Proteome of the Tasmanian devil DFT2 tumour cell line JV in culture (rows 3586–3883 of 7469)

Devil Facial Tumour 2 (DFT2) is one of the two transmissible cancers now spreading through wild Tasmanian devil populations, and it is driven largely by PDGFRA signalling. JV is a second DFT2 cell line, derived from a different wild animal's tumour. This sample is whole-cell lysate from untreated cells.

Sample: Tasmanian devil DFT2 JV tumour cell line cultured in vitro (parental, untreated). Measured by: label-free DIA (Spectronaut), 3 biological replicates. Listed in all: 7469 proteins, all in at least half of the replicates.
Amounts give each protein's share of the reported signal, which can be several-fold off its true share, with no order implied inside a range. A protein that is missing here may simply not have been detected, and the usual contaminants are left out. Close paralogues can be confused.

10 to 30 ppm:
DEP domain-containing protein (A0A7N4P6A4); FHA domain-containing protein (A0A7N4P7M5); Centrosomal protein 250 (A0A7N4PTF7); Arf-GAP domain-containing protein (A0A7N4PYM0); Acyl-CoA dehydrogenase family member 10 (ACAD10); Acyl-CoA-binding domain-containing protein 6 (ACBD6); Alkaline ceramidase (ACER3); Activity dependent neuroprotector homeobox (ADNP); ADP-ribosylarginine hydrolase (ADPRH); non-specific serine/threonine protein kinase (AKT2); Ankyrin 2 (ANK2); Rho GTPase activating protein 18 (ARHGAP18); AT-rich interaction domain 1B (ARID1B); Armadillo repeat containing 6 (ARMC6); ArfGAP with SH3 domain, ankyrin repeat and PH domain 3 (ASAP3); Polyamine-transporting ATPase 13A3 (ATP13A3); DNA helicase (ATRX); AU RNA binding methylglutaconyl-CoA hydratase (AUH); Hexosyltransferase (B3GALT6); Galactosylgalactosylxylosylprotein 3-beta-glucuronosyltransferase (B3GAT3); Beta 3-glucosyltransferase (B3GLCT).
Beta-secretase 1 (BACE1); BAG cochaperone 5 (BAG5); Protein-serine/threonine kinase (BCKDK); 3-hydroxybutyrate dehydrogenase 2 (BDH2); Baculoviral IAP repeat containing 6 (BIRC6); BCL2 interacting protein 2 (BNIP2); BCL2 interacting protein 3 like (BNIP3L); CE022 protein (C1H5orf22); C2 calcium dependent domain containing 5 (C2CD5); Chromosome 5 open reading frame 15 (C5orf15); Chromosome 7 open reading frame 50 (C7orf50); cysteine--tRNA ligase (CARS2); Carbonyl reductase 4 (CBR4); Coiled-coil domain containing 127 (CCDC127); CCZ1/INTU/HSP4 first Longin domain-containing protein (CCZ1); Monocyte differentiation antigen CD14 (CD14); Cell division cycle 34, ubiqiutin conjugating enzyme (CDC34); Cell division cycle associated 8 (CDCA8); Uncharacterized protein (CDK5); tRNA-t(6)A37 methylthiotransferase (CDKAL1); Ceramide transfer protein (CERT1).
Cilia- and flagella-associated protein 418 (CFAP418); Choline dehydrogenase (CHDH); Charged multivesicular body protein 1A (CHMP1A); CLPTM1 like (CLPTM1L); C-X9-C motif containing 4 (CMC4); Fibrillar collagen NC1 domain-containing protein (COL1A2); Collagen type II alpha 1 chain (COL2A1); COMM domain containing 10 (COMMD10); COMM domain-containing protein 3 (COMMD3); Cytochrome c oxidase subunit 7A2 like (COX7A2L); protein disulfide-isomerase (CRELD1); Cysteine-rich PDZ-binding protein (CRIPT); Choline/carnitine acyltransferase domain-containing protein (CROT); CTD small phosphatase like 2 (CTDSPL2); cathepsin X (CTSZ); CTTNBP2 N-terminal like (CTTNBP2NL); Cytoplasmic tRNA 2-thiolation protein 1 (CTU1); Homeobox protein cut-like (CUX1); CWC27 spliceosome associated cyclophilin (CWC27); SKI/SNO/DAC domain-containing protein (DACH2); sn-1-specific diacylglycerol lipase (DAGLB).
DDB1- and CUL4-associated factor 10 (DCAF10); Nudix hydrolase domain-containing protein (DCP2); dimethylargininase (DDAH1); ATP-dependent RNA helicase (DDX10); ATP-dependent RNA helicase (DDX56); Diacylglycerol kinase (DGKA); Death inducer-obliterator 1 (DIDO1); Dynein axonemal heavy chain 1 (DNAH1); DnaJ heat shock protein family (Hsp40) member C19 (DNAJC19); DnaJ heat shock protein family (Hsp40) member C6 (DNAJC6); Dynamin-binding protein (DNMBP); Deoxyhypusine hydroxylase (DOHH); Protein DPCD (DPCD); Dipeptidyl peptidase 8 (DPP8); Dystrobrevin (DTNB); Enhancer of mRNA-decapping protein 3 (EDC3); EFR3 homolog B (EFR3B); EI24 autophagy associated transmembrane protein (EI24); Eukaryotic translation initiation factor 2D (EIF2D); EMAP like 2 (EML2); EMAP like 3 (EML3).
Ectonucleotide pyrophosphatase/phosphodiesterase family member 5 (ENPP5); GTPase Era, mitochondrial (ERAL1); Endoplasmic reticulum lectin (ERLEC1); ESF1 nucleolar pre-rRNA processing protein homolog (ESF1); Exocyst complex component 8 (EXOC8); Coagulation factor V (F5); Fumarylacetoacetate hydrolase domain containing 1 (FAHD1); Constitutive coactivator of peroxisome proliferator-activated receptor gamma (FAM120B); Family with sequence similarity 234 member A (FAM234A); Family with sequence similarity 76 member B (FAM76B); FIST C-domain domain-containing protein (FBXO22); Ferredoxin 1 (FDX1); Flotillin (FLOT1); SH2 domain-containing protein (G3VL00); fructose-bisphosphate aldolase (G3VYQ3); GA binding protein transcription factor subunit beta 2 (GABPB2); GATA zinc finger domain containing 2A (GATAD2A); Grancalcin (GCA); GTP cyclohydrolase 1 feedback regulatory protein (GCHFR); glutamine--fructose-6-phosphate transaminase (isomerizing) (GFPT2); Growth hormone inducible transmembrane protein (GHITM).
Golgin A3 (GOLGA3); G protein signaling modulator 1 (GPSM1); GRIP1 associated protein 1 (GRIPAP1); G protein-coupled receptor kinase (GRK2); maleylacetoacetate isomerase (GSTZ1); General transcription factor IIE subunit 1 (GTF2E1); General transcription factor IIH subunit 4 (GTF2H4); Uncharacterized protein (HAUS3); HCLS1-associated protein X-1 (HAX1); HBS1-like protein (HBS1L); Host cell factor C2 (HCFC2); Hematopoietic cell-specific Lyn substrate 1 (HCLS1); Histone chaperone domain-containing protein (HIRIP3); HIV-1 Tat interactive protein 2 (HTATIP2); Family with sequence similarity 126 member A (HYCC1); Interferon related developmental regulator 2 (IFRD2); ABC-type uncharacterized transport system domain-containing protein (IFT52); Interleukin-18 (IL18); FeS cluster biogenesis domain-containing protein (ISCA1); Isochorismatase-like domain-containing protein (ISOC1); Integral membrane protein 2 (ITM2B).
Intersectin 1 (ITSN1); JmjC domain-containing protein (JMJD6); E3 ubiquitin-protein ligase KCMF1 (KCMF1); Kinesin family member 13B (KIF13B); KIF-binding protein (KIFBP); Phospholipid/glycerol acyltransferase domain-containing protein (LCLAT1); Lactate dehydrogenase D (LDHD); DNA ligase (LIG3); LIM domain and actin binding 1 (LIMA1); LLGL scribble cell polarity complex component 1 (LLGL1); Lipase maturation factor (LMF2); Holocytochrome c-type synthase (LOC100924913); Cadherin domain-containing protein (LOC100926346); Caspase 6 (LOC100930545); Grh/CP2 DB domain-containing protein (LOC100931486); Poly [ADP-ribose] polymerase (LOC100932203); Transcription initiation factor IIF subunit alpha (LOC116420772); TAFII55 protein conserved region domain-containing protein (LOC116423152); phosphatidate phosphatase (LPIN1); Leucine rich repeat containing 8 VRAC subunit A (LRRC8A); Protein LTV1 homolog (LTV1).
LUC7 like 3 pre-mRNA splicing factor (LUC7L3); RING-type E3 ubiquitin transferase (MAEA); Protein MAK16 homolog (MAK16); mitogen-activated protein kinase (MAPK6); Stress-activated protein kinase JNK (MAPK8); Membrane associated ring-CH-type finger 5 (MARCHF5); MYC associated factor X (MAX); Malonyl-CoA-acyl carrier protein transacylase (MCAT); Malic enzyme (ME3); Mediator of RNA polymerase II transcription subunit 1 (MED1); Mediator complex subunit 12 (MED12); Mediator of RNA polymerase II transcription subunit 16 (MED16); RNA methyltransferase (MEPCE); Major facilitator superfamily domain containing 1 (MFSD1); Myeloid leukemia factor 2 (MLF2); Metabolism of cobalamin associated B (MMAB); MOB kinase activator 2 (MOB2); Vacuolar fusion protein MON1 homolog (MON1B); Mannose-6-phosphate isomerase (MPI); Large ribosomal subunit protein uL3m (MRPL3); Large ribosomal subunit protein mL42 (MRPL42).
Small ribosomal subunit protein mS40 (MRPS18B); Mitochondrial ribosomal protein S24 (MRPS24); Small ribosomal subunit protein mS33 (MRPS33); phosphatidylinositol-3-phosphatase (MTMR6); Metaxin 2 (MTX2); Metaxin 3 (MTX3); N-alpha-acetyltransferase 35, NatC auxiliary subunit (NAA35); Nucleus accumbens associated 1 (NACC1); N-acyl phosphatidylethanolamine phospholipase D (NAPEPLD); NBAS subunit of NRZ tethering complex (NBAS); NDRG family member 4 (NDRG4); NADH dehydrogenase [ubiquinone] 1 beta subcomplex subunit 7 (NDUFB7); NADH dehydrogenase [ubiquinone] 1 subunit C2 (NDUFC2); Negative elongation factor complex member A (NELFA); Peptide-N(4)-(N-acetyl-beta-glucosaminyl)asparagine amidase (NGLY1); Nitrilase 1 (NIT1); 60S ribosomal export protein NMD3 (NMD3); Nuclear receptor subfamily 2 group F member 6 (NR2F6); Neurotrimin (NTM); NAD-capped RNA hydrolase NUDT12 (NUDT12); Nudix hydrolase domain-containing protein (NUDT16).
Nuclear VCP like (NVL); Macro domain-containing protein (OARD1); 2-oxoglutarate and iron dependent oxygenase domain containing 3 (OGFOD3); Pannexin (PANX1); PBX homeobox 2 (PBX2); Programmed cell death protein 4 (PDCD4); Phosphorylase b kinase regulatory subunit (PHKB); PIH1 domain containing 1 (PIH1D1); Phospholipase A2 (PLA2G4A); Phospholipid phosphatase 1 (PLPP1); Plexin D1 (PLXND1); DNA-directed RNA polymerase III subunit RPC3 (POLR3C); Protein O-linked-mannose beta-1,2-N-acetylglucosaminyltransferase (POMGNT1); inorganic diphosphatase (PPA2); Phosphopantothenoylcysteine synthetase (PPCS); Peptidyl-prolyl cis-trans isomerase E (PPIE); Peptidyl-prolyl cis-trans isomerase (PPIL3); Serine/threonine-protein phosphatase 2A 56 kDa regulatory subunit (PPP2R5B); DNA primase large subunit (PRIM2); Prostaglandin reductase 2 (PTGR2); Queuine tRNA-ribosyltransferase catalytic subunit 1 (QTRT1).
RAB35, member RAS oncogene family (RAB35); RAB39B, member RAS oncogene family (RAB39B); RAB9B, member RAS oncogene family (RAB9B); RAN binding protein 9 (RANBP9); Farnesylated proteins-converting enzyme 2 (RCE1); Retinol dehydrogenase 13 (RDH13); RALBP1 associated Eps domain containing 1 (REPS1); Required for excision 1-B domain containing (REX1BD); Rho-related GTP-binding protein RhoE (RND3); Ring finger protein 214 (RNF214); RNA polymerase II associated protein 1 (RPAP1); Ribonuclease P/MRP subunit p25 like (RPP25L); Ribonuclease P/MRP subunit p30 (RPP30); Ribonuclease P/MRP subunit p40 (RPP40); Remodeling and spacing factor 1 (RSF1); Scaffold attachment factor B2 (SAFB2); Sterile alpha motif domain containing 4A (SAMD4A); Sin3A associated protein 130 (SAP130); Sarcosine dehydrogenase (SARDH); SAM and SH3 domain containing 1 (SASH1); SR-related CTD associated factor 8 (SCAF8).
Secretory carrier-associated membrane protein (SCAMP4); Succinate dehydrogenase [ubiquinone] cytochrome b small subunit (SDHD); Selenoprotein I (SELENOI); Semaphorin 3A (SEMA3A); Serine hydrolase like 2 (SERHL2); Serpin family E member 2 (SERPINE2); Scm like with four mbt domains 2 (SFMBT2); Sidoreflexin (SFXN2); RING-type E3 ubiquitin transferase (SH3RF1); SHC adaptor protein 4 (SHC4); Sirtuin 6 (SIRT6); Solute carrier family 12 member 2 (SLC12A2); Solute carrier family 25 member 25 (SLC25A25); SWI/SNF related, matrix associated, actin dependent regulator of chromatin, subfamily d, member 2 (SMARCD2); RecF/RecN/SMC N-terminal domain-containing protein (SMC6); Survival motor neuron domain containing 1 (SMNDC1); Calponin-homology (CH) domain-containing protein (SPECC1); Sphingosine kinase 1 (SPHK1); Syntaxin binding protein 5 (STXBP5); HP domain-containing protein (SVIL); phosphoinositide 5-phosphatase (SYNJ1).
SUZ domain-containing protein 1 (SZRD1); TAFII55 protein conserved region domain-containing protein (TAF7L); TBC1 domain family member 10A (TBC1D10A); TBC1 domain family member 5 (TBC1D5); Tubulin-specific chaperone E (TBCE); Thymine DNA glycosylase (TDG); Tudor and KH domain containing (TDRKH); Telomeric repeat-binding factor 2-interacting protein 1 (TERF2IP); Transcription factor AP-2-alpha (TFAP2A); Transforming growth factor beta-1-induced transcript 1 protein (TGFB1I1); Trans-golgi network protein 2 (TGOLN2); TIA1 cytotoxic granule associated RNA binding protein like 1 (TIAL1); Translocase of inner mitochondrial membrane domain containing 1 (TIMMDC1); TLE family member 3, transcriptional corepressor (TLE3); Transmembrane protein 164 (TMEM164); Transmembrane protein 41B (TMEM41B); TNF alpha induced protein 8 like 3 (TNFAIP8L3); Translocase of outer mitochondrial membrane 34 (TOMM34); TOX high mobility group box family member 4 (TOX4); Tumor protein p53 binding protein 1 (TP53BP1); Translocating chain-associated membrane protein (TRAM1).
non-specific serine/threonine protein kinase (TRPM7); Transformation/transcription domain associated protein (TRRAP); Tsukushi, small leucine rich proteoglycan (TSKU); Tetratricopeptide repeat domain 19 (TTC19); Tetratricopeptide repeat protein 27 (TTC27); Tetratricopeptide repeat protein 39B (TTC39B); Tetratricopeptide repeat domain 7B (TTC7B); UBC core domain-containing protein (UBE2C); HECT-type E3 ubiquitin transferase (UBE3C); Vesicle transport protein USE1 (USE1); UTP18 small subunit processome component (UTP18); VPS37B subunit of ESCRT-I (VPS37B); VPS50 subunit of EARP/GARPII complex (VPS50); Vacuolar protein sorting-associated protein 72 homolog (VPS72); WAPL cohesin release factor (WAPL); tryptophan--tRNA ligase (WARS2); WD repeat domain 70 (WDR70); WD repeat domain, phosphoinositide interacting 2 (WIPI2); Protein yippee-like (YPEL5); YTH domain-containing family protein (YTHDF2); mRNA decay activator protein ZFP36 (ZFP36L1).
Zinc finger protein-like 1 (ZFPL1); Zinc finger protein 574 (ZNF574); Zinc finger protein 609 (ZNF609); Zinc finger protein 622 (ZNF622).